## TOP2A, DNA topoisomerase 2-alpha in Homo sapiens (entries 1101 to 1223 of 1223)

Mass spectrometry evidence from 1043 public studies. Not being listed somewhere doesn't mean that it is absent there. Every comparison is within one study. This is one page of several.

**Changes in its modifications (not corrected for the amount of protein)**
S1365 phosphorylation (P11388): vvDD-IL2 vaccinia virus infection vs mock, in human PANC-1 pancreatic carcinoma cells: 5.4× higher (n=4)
S1374 phosphorylation (P11388): CT45 siRNA vs control siRNA, untreated, in human 59M ovarian cancer cells: 1.7× higher (n=4)
S1374 phosphorylation (P11388): RICTOR shRNA vs scrambled shRNA, both not irradiated, in human ACHN kidney cancer cells with RICTOR shRNA vs human ACHN kidney cancer cells with scrambled shRNA: 2.1× higher (n=4)
S1374 phosphorylation (P11388): Salmonella infection (30 min) vs uninfected, in human HCT116 cells: 2.8× higher (n=3)
S1374 phosphorylation (P11388): Salmonella infection for 2 h vs 30 min, in human HCT116 cells: 2.3× lower (n=3)
S1374 phosphorylation (P11388): activation for 6 h vs unstimulated, in human Jurkat T cells: 1.7× lower (n=3)
S1374 phosphorylation (P11388): brigatinib (2.5 µM, 24 h) vs untreated, in human OVCAR-8 ovarian cancer cells: 3× lower (n=3)
S1374 phosphorylation (P11388): USP7 inhibitor (2 h) vs untreated, in human retinal pigment epithelial cells: 2× higher (n=3)
S1374 phosphorylation (P11388): USP7 inhibitor (4 h) vs untreated, in human retinal pigment epithelial cells: 3× higher (n=2)
S1374 phosphorylation (P11388): DYRK1A(WT)-SFB overexpression vs parental, in human RPE-1 retinal pigment epithelial cells: 3× lower (n=4)
S1374 phosphorylation (P11388): kinase-dead DYRK1A(K188R)-SFB vs wild-type DYRK1A-SFB overexpression, in human RPE-1 retinal pigment epithelial cells: 4.7× higher (n=4)
S1374 phosphorylation (P11388): SCF (8 min) vs untreated, in human skin-derived mast cells cultured from skin: 4× higher (n=3)
S1374 phosphorylation (P11388): LB-100 (4 µM, 12 h) vs untreated, in human SW-480 colorectal adenocarcinoma cells: 4.4× higher (n=4)
S1374 phosphorylation (P11388): MRTX1257 (24 h) vs DMSO, in human SW837 colorectal cancer cells: 1.3× lower (n=4)
S1374 phosphorylation (P11388): hypertonic shock for 5 min vs untreated control, in human WTC11 induced pluripotent stem cells in pluripotency medium: 6.8× higher (n=4)
S1374 phosphorylation (P11388): ETC-159 (56 h) vs vehicle, in orthotopic xenograft tumours of human HPAF-II pancreatic cancer cells in NSG mice: 3.6× lower (n=5)
S1377 phosphorylation (P11388): HBSS starvation (1 h) vs fed DMEM, in human A549 cells: 1.6× lower (n=6)
S1377 phosphorylation (P11388): bFGF (50 ng/ml, 5 min) vs PBS, both with DMSO pretreatment, in human D425 medulloblastoma cells: 1.9× lower (n=3)
S1377 phosphorylation (P11388): bFGF (50 ng/ml, 5 min) vs PBS, both with C7 pretreatment, in human D425 medulloblastoma cells: 1.7× lower (n=2)
S1377 phosphorylation (P11388): bFGF (50 ng/ml, 5 min) vs PBS, both with Prostetin pretreatment, in human D425 medulloblastoma cells: 1.7× lower (n=3)
S1377 phosphorylation (P11388): MRTX1257 (24 h) vs DMSO, in human MIA PaCa-2 pancreatic cancer cells: 1.6× lower (n=4)
S1377 phosphorylation (P11388): USP7 inhibitor (2 h) vs untreated, in human retinal pigment epithelial cells: 1.8× higher (n=3)
S1377 phosphorylation (P11388): USP7 inhibitor (4 h) vs untreated, in human retinal pigment epithelial cells: 2.6× higher (n=2)
S1377 phosphorylation (P11388): DYRK1A(WT)-SFB overexpression vs parental, in human RPE-1 retinal pigment epithelial cells: 2.7× lower (n=4)
S1377 phosphorylation (P11388): kinase-dead DYRK1A(K188R)-SFB vs wild-type DYRK1A-SFB overexpression, in human RPE-1 retinal pigment epithelial cells: 4.4× higher (n=4)
S1377 phosphorylation (P11388): 4 days vs 0 min of differentiation, in human pluripotent stem cells differentiating into cerebral organoids: 1.3× lower (n=4)
S1377 phosphorylation (P11388): 8 days vs 0 min of differentiation, in human pluripotent stem cells differentiating into cerebral organoids: 1.7× lower (n=4)
S1377 phosphorylation (P11388): additional 10% serum (10 min) vs untreated, in human SU-DHL-4 cells: 1.6× higher (n=4)
S1377 phosphorylation (P11388): MRTX1257 (24 h) vs DMSO, in human SW837 colorectal cancer cells: 1.5× lower (n=4)
S1377 phosphorylation (P11388): MRTX1257 (72 h) vs DMSO, in human SW837 colorectal cancer cells: 3.5× lower (n=4)
S1377 phosphorylation (P11388): DYRK1A knockdown (doxycycline 72 h) vs same cells without doxycycline, in human U251 glioblastoma cells carrying doxycycline-inducible shRNA: 1.6× higher (n=4)
S1377 phosphorylation (P11388): ETC-159 (56 h) vs vehicle, in orthotopic xenograft tumours of human HPAF-II pancreatic cancer cells in NSG mice: 3.7× lower (n=5)
S1391 phosphorylation (P11388): cisplatin for 24 h vs untreated, V5-CT45 cells, in human OVCAR5 ovarian cancer cells: 2× higher (n=4)
S1391 phosphorylation (P11388): vvDD-IL2 vaccinia virus infection vs mock, in human PANC-1 pancreatic carcinoma cells: 2× higher (n=4)
S1392 phosphorylation (P11388): CT45 siRNA vs control siRNA, carboplatin, in human 59M ovarian cancer cells: 1.9× higher (n=4)
S1392 phosphorylation (P11388): orthochromatic stage vs polychromatophilic stage, in FACS-sorted erythroid cells from in vitro differentiation of human CD34+ hematopoietic stem and progenitor cells: 3× lower (n=4)
S1392 phosphorylation (P11388): cisplatin for 24 h vs untreated, V5-CT45 cells, in human OVCAR5 ovarian cancer cells: 2.9× higher (n=4)
S1392 phosphorylation (P11388): vvDD-IL2 vaccinia virus infection vs mock, in human PANC-1 pancreatic carcinoma cells: 2.1× higher (n=4)
S1393 phosphorylation (P11388): hypoxia and glucose deprivation vs normoxia and glucose-replete, in human 5637 bladder cancer cells: 1.6× lower (n=3)
S1393 phosphorylation (P11388): orthochromatic stage vs polychromatophilic stage, in FACS-sorted erythroid cells from in vitro differentiation of human CD34+ hematopoietic stem and progenitor cells: 5.5× lower (n=4)
S1393 phosphorylation (P11388): MRTX1257 (24 h) vs DMSO, in human MIA PaCa-2 pancreatic cancer cells: 1.8× lower (n=4)
S1393 phosphorylation (P11388): cisplatin for 24 h vs untreated, V5-CT45 cells, in human OVCAR5 ovarian cancer cells: 2.6× higher (n=4)
S1393 phosphorylation (P11388): 4 days vs 0 min of differentiation, in human pluripotent stem cells differentiating into cerebral organoids: 1.6× lower (n=4)
S1393 phosphorylation (P11388): 8 days vs 0 min of differentiation, in human pluripotent stem cells differentiating into cerebral organoids: 2.1× lower (n=4)
S1393 phosphorylation (P11388): LB-100 (4 µM, 12 h) vs untreated, in human SW-480 colorectal adenocarcinoma cells: 1.6× lower (n=4)
S1393 phosphorylation (P11388): MRTX1257 (72 h) vs DMSO, in human SW837 colorectal cancer cells: 1.8× lower (n=4)
S1423 phosphorylation (P11388): vvDD-IL2 vaccinia virus infection vs mock, in human PANC-1 pancreatic carcinoma cells: 4.3× higher (n=4)
S1425 phosphorylation (P11388): vvDD-IL2 vaccinia virus infection vs mock, in human PANC-1 pancreatic carcinoma cells: 9.3× higher (n=4)
S1426 phosphorylation (P11388): 30 min anti-IgM stimulation vs unstimulated, both with DMSO solvent, in human BL-2 Burkitt lymphoma cells: 1.5× higher (n=2)
S1426 phosphorylation (P11388): vvDD-IL2 vaccinia virus infection vs mock, in human PANC-1 pancreatic carcinoma cells: 3.7× higher (n=4)
S1428 phosphorylation (P11388): vvDD-IL2 vaccinia virus infection vs mock, in human PANC-1 pancreatic carcinoma cells: 4.5× higher (n=4)
S1449 phosphorylation (P11388): CT45 siRNA vs control siRNA, untreated, in human 59M ovarian cancer cells: 2.6× higher (n=4)
S1449 phosphorylation (P11388): HBSS starvation (1 h) vs fed DMEM, in human A549 cells: 2.1× lower (n=6)
S1449 phosphorylation (P11388): 30 min anti-IgM stimulation vs unstimulated, both with DMSO solvent, in human BL-2 Burkitt lymphoma cells: 2.5× lower (n=2)
S1449 phosphorylation (P11388): vvDD-IL2 vaccinia virus infection vs mock, in human PANC-1 pancreatic carcinoma cells: 2.1× higher (n=4)
S1449 phosphorylation (P11388): 10 µM L41 (72 h) vs untreated, in human U251 glioblastoma cells: 1.7× higher (n=4)
S1452 phosphorylation (P11388): vvDD-IL2 vaccinia virus infection vs mock, in human PANC-1 pancreatic carcinoma cells: 1.7× higher (n=4)
S1469 phosphorylation (P11388): PPP1R9B knockout vs parental cells, in human MDA-MB-231 breast cancer cells: 5.8× higher (n=3)
S1469 phosphorylation (P11388): ZNF217 knockout vs wild type, in human RC-K8 lymphoma cell clones: 2.8× lower (n=4)
S1469 phosphorylation (P11388): USP7 inhibitor (2 h) vs untreated, in human retinal pigment epithelial cells: 1.7× lower (n=3)
S1469 phosphorylation (P11388): USP7 inhibitor (4 h) vs untreated, in human retinal pigment epithelial cells: 2.1× lower (n=2)
S1469 phosphorylation (P11388): okadaic acid vs untreated, in human retinal pigment epithelial cells: 1.4× lower (n=3)
S1469 phosphorylation (P11388): additional 10% serum (10 min) vs untreated, in human SU-DHL-4 cells: 1.9× higher (n=4)
S1471 phosphorylation (P11388): cisplatin for 24 h vs untreated, V5-CT45 cells, in human OVCAR5 ovarian cancer cells: quantified only in CT45 cisplatin 24h (n=4)
S1471 phosphorylation (P11388): vvDD-IL2 vaccinia virus infection vs mock, in human PANC-1 pancreatic carcinoma cells: 1.3× lower (n=4)
S1471 phosphorylation (P11388): copanlisib plus subasumstat (24 h) vs vehicle control (24 h), in human pancreatic ductal adenocarcinoma cells: 1.8× lower (n=3)
S1474 phosphorylation (P11388): copanlisib (24 h) vs vehicle control (24 h), in human pancreatic ductal adenocarcinoma cells: 2× lower (n=3)
S1474 phosphorylation (P11388): copanlisib plus subasumstat (24 h) vs vehicle control (24 h), in human pancreatic ductal adenocarcinoma cells: 1.9× lower (n=3)
S1476 phosphorylation (P11388): brigatinib (2.5 µM, 24 h) vs untreated, in human OVCAR-8 ovarian cancer cells: 3.5× higher (n=3)
S1476 phosphorylation (P11388): copanlisib (24 h) vs vehicle control (24 h), in human pancreatic ductal adenocarcinoma cells: 1.8× lower (n=3)
S1476 phosphorylation (P11388): copanlisib plus subasumstat (24 h) vs vehicle control (24 h), in human pancreatic ductal adenocarcinoma cells: 1.7× lower (n=3)
S1491 phosphorylation (P11388): vvDD-IL2 vaccinia virus infection vs mock, in human PANC-1 pancreatic carcinoma cells: 3.7× higher (n=4)
S1491 phosphorylation (P11388): 4 days vs 0 min of differentiation, in human pluripotent stem cells differentiating into cerebral organoids: 1.4× lower (n=4)
S1491 phosphorylation (P11388): 8 days vs 0 min of differentiation, in human pluripotent stem cells differentiating into cerebral organoids: 1.6× lower (n=4)
S1495 phosphorylation (P11388): vvDD-IL2 vaccinia virus infection vs mock, in human PANC-1 pancreatic carcinoma cells: 1.7× higher (n=4)
S1495 phosphorylation (P11388): LB-100 (4 µM, 12 h) vs untreated, in human SW-480 colorectal adenocarcinoma cells: 2.4× higher (n=4)
S1504 phosphorylation (P11388): HBSS starvation (1 h) vs fed DMEM, in human A549 cells: 2.6× lower (n=6)
S1504 phosphorylation (P11388): 30 min anti-IgM stimulation vs unstimulated, both with DMSO solvent, in human BL-2 Burkitt lymphoma cells: 3.1× lower (n=2)
S1504 phosphorylation (P11388): 4 days vs 0 min of differentiation, in human pluripotent stem cells differentiating into cerebral organoids: 1.4× lower (n=4)
S1504 phosphorylation (P11388): LB-100 (4 µM, 12 h) vs untreated, in human SW-480 colorectal adenocarcinoma cells: 1.8× higher (n=4)
S1504 phosphorylation (P11388): 10 µM ALGERNON (72 h) vs untreated, in human U251 glioblastoma cells: 2.4× higher (n=4)
S1525 phosphorylation (P11388): cardiac progenitor cell EVs (30 min) vs PBS, in human HMEC-1 microvascular endothelial cells: 2× lower (n=3)
S1525 phosphorylation (P11388): activation for 15 min vs unstimulated, in human Jurkat T cells: 2.3× higher (n=3)
S1525 phosphorylation (P11388): activation for 18 h vs unstimulated, in human Jurkat T cells: 3× higher (n=3)
S1525 phosphorylation (P11388): imatinib-resistant ImR vs parental K562, both drug-free, in human K562 chronic myeloid leukemia cells and their imatinib-resistant derivative ImR: 1.9× lower (n=4)
S1525 phosphorylation (P11388): imatinib vs untreated in K562, in human K562 chronic myeloid leukemia cells and their imatinib-resistant derivative ImR: 1.8× lower (n=4)
S1525 phosphorylation (P11388): overnight delay vs direct processing, both snap-frozen, in mononuclear cells from acute myeloid leukemia patient blood, snap-frozen: 3× lower (n=2)
S1525 phosphorylation (P11388): MRTX1257 (24 h) vs DMSO, in human MIA PaCa-2 pancreatic cancer cells: 2.1× lower (n=4)
S1525 phosphorylation (P11388): cisplatin for 24 h vs untreated, V5 control cells, in human OVCAR5 ovarian cancer cells: 2.1× lower (n=4)
S1525 phosphorylation (P11388): cisplatin for 24 h vs untreated, V5-CT45 cells, in human OVCAR5 ovarian cancer cells: 2× lower (n=4)
S1525 phosphorylation (P11388): okadaic acid vs untreated, in human retinal pigment epithelial cells: 1.3× lower (n=3)
S1525 phosphorylation (P11388): DYRK1B-SFB overexpression (doxycycline, 36 h) vs DYRK1B control line, in human RPE1 epithelial cells: 11× lower (n=2)
S1525 phosphorylation (P11388): DYRK1A(WT)-SFB overexpression vs parental, in human RPE-1 retinal pigment epithelial cells: 4.1× lower (n=4)
S1525 phosphorylation (P11388): kinase-dead DYRK1A(K188R)-SFB vs wild-type DYRK1A-SFB overexpression, in human RPE-1 retinal pigment epithelial cells: 3.4× higher (n=4)
S1525 phosphorylation (P11388): MRTX1257 (72 h) vs DMSO, in human SW837 colorectal cancer cells: 6.6× lower (n=4)
S1525 phosphorylation (P11388): 10 µM ALGERNON (72 h) vs untreated, in human U251 glioblastoma cells: 2.3× higher (n=4)
S1525 phosphorylation (P11388): ETC-159 (56 h) vs vehicle, in orthotopic xenograft tumours of human HPAF-II pancreatic cancer cells in NSG mice: 3.5× lower (n=5)
S4 phosphorylation (P11388): SARS-CoV-2 infection (24 h) vs mock, in human A549-ACE2 cells: 1.6× lower (n=3)
S4 phosphorylation (P11388): 30 min anti-IgM stimulation vs unstimulated, both with DMSO solvent, in human BL-2 Burkitt lymphoma cells: 1.3× lower (n=2)
S4 phosphorylation (P11388): cisplatin for 24 h vs untreated, V5-CT45 cells, in human OVCAR5 ovarian cancer cells: 2× lower (n=4)
S4 phosphorylation (P11388): USP7 inhibitor (2 h) vs untreated, in human retinal pigment epithelial cells: 1.6× lower (n=3)
S4 phosphorylation (P11388): USP7 inhibitor (4 h) vs untreated, in human retinal pigment epithelial cells: 1.9× lower (n=2)
S4 phosphorylation (P11388): okadaic acid vs untreated, in human retinal pigment epithelial cells: 1.8× lower (n=3)
S4 phosphorylation (P11388): DYRK1B-SFB overexpression (doxycycline, 36 h) vs DYRK1B control line, in human RPE1 epithelial cells: 8.6× lower (n=2)
S4 phosphorylation (P11388): DYRK1A(WT)-SFB overexpression vs parental, in human RPE-1 retinal pigment epithelial cells: 3.3× lower (n=4)
S4 phosphorylation (P11388): kinase-dead DYRK1A(K188R)-SFB vs wild-type DYRK1A-SFB overexpression, in human RPE-1 retinal pigment epithelial cells: 3× higher (n=4)
S4 phosphorylation (P11388): 4 days vs 0 min of differentiation, in human pluripotent stem cells differentiating into cerebral organoids: 1.4× lower (n=4)
S4 phosphorylation (P11388): 8 days vs 0 min of differentiation, in human pluripotent stem cells differentiating into cerebral organoids: 1.4× lower (n=4)
S4 phosphorylation (P11388): 10 µM ALGERNON (72 h) vs untreated, in human U251 glioblastoma cells: 1.8× higher (n=4)
T1244 phosphorylation (P11388): vvDD-IL2 vaccinia virus infection vs mock, in human PANC-1 pancreatic carcinoma cells: 4.1× higher (n=4)
T1244 phosphorylation (P11388): DYRK1B-SFB overexpression (doxycycline, 36 h) vs DYRK1B control line, in human RPE1 epithelial cells: 1.7× lower (n=2)
T1244 phosphorylation (P11388): SP600125 (10 µM, 48 h) vs DMSO, in human U2OS cells: 4.9× higher (n=3)
T1279 phosphorylation (P11388): vvDD-IL2 vaccinia virus infection vs mock, in human PANC-1 pancreatic carcinoma cells: 5× higher (n=4)
T1343 phosphorylation (P11388): cisplatin for 24 h vs untreated, V5 control cells, in human OVCAR5 ovarian cancer cells: quantified only in V5 cisplatin 24h (n=4)
T1360 phosphorylation (P11388): vvDD-IL2 vaccinia virus infection vs mock, in human PANC-1 pancreatic carcinoma cells: 4.2× higher (n=4)
T1397 phosphorylation (P11388): DYRK1B-SFB overexpression (doxycycline, 36 h) vs DYRK1B control line, in human RPE1 epithelial cells: 2.5× lower (n=2)
T1406 phosphorylation (P11388): vvDD-IL2 vaccinia virus infection vs mock, in human PANC-1 pancreatic carcinoma cells: 1.6× higher (n=4)
T1429 phosphorylation (P11388): vvDD-IL2 vaccinia virus infection vs mock, in human PANC-1 pancreatic carcinoma cells: 1.9× higher (n=4)
T1470 phosphorylation (P11388): brigatinib (2.5 µM, 24 h) vs untreated, in human OVCAR-8 ovarian cancer cells: 3.7× higher (n=3)
T1470 phosphorylation (P11388): copanlisib (24 h) vs vehicle control (24 h), in human pancreatic ductal adenocarcinoma cells: 1.9× lower (n=3)
T1470 phosphorylation (P11388): copanlisib plus subasumstat (24 h) vs vehicle control (24 h), in human pancreatic ductal adenocarcinoma cells: 1.8× lower (n=3)
T1470 phosphorylation (P11388): SP600125 (10 µM, 48 h) vs DMSO, in human U2OS cells: 1.3× higher (n=3)
T282 phosphorylation (P11388): 30 min anti-IgM stimulation vs unstimulated, both with DMSO solvent, in human BL-2 Burkitt lymphoma cells: 1.7× lower (n=2)